# fwdC, Tungsten-containing formylmethanofuran dehydrogenase 2 subunit C, Methanococcus maripaludis

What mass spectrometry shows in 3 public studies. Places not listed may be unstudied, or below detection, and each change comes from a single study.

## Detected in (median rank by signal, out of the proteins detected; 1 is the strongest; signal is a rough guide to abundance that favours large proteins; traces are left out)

  cultured cells (Methanococcus maripaludis with Desulfovibrio vulgaris) [rank 65 of 3000 (1 study)]
  cultured cells [rank 64 of 730 (3 studies, 56 to 99)]

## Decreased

  syntrophic coculture of Methanococcus maripaludis and Desulfovibrio vulgaris | HR2 coculture sample 300 vs ancestral coculture | 1.8-fold (n=5)
  syntrophic coculture of Methanococcus maripaludis and Desulfovibrio vulgaris | HR2 coculture sample 1000 vs ancestral coculture | 2.1-fold (n=5)